DIAPH1 (Diaphanous related formin 1) in Felis catus [A0A5F5Y676]

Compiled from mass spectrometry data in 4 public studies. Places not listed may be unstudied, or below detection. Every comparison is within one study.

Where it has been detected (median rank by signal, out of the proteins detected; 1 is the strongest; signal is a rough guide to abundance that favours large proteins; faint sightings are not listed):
- oocytes — rank 700 of 3200 (1 study)
- blood serum — rank 520 of 1600 (1 study)
- renal medulla — rank 720 of 2400 (1 study)
- skeletal muscle — rank 680 of 2100 (1 study)
- renal cortex — rank 840 of 2600 (1 study)